RPS11 (Small ribosomal subunit protein uS17) in Macaca fascicularis [P61270]

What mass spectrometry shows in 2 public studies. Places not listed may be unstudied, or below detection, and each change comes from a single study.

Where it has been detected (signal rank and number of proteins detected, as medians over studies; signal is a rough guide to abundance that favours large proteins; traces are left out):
- liver — no. 420 of 4300 (1 study)
- cerebral cortex — no. 1000 of 5300 (1 study)
- spinal cord — no. 1200 of 5200 (1 study)